Asporin (ASPN) in Felis catus

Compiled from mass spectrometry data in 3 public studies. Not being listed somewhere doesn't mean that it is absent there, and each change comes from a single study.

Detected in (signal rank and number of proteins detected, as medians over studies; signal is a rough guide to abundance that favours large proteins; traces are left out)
- connective tissue  rank 34 of 1800 (1 study)
- skeletal muscle  rank 770 of 2100 (1 study)
- renal medulla  rank 1100 of 2400 (1 study)
- renal cortex  rank 1100 of 2600 (1 study)
- blood serum  rank 920 of 1600 (1 study)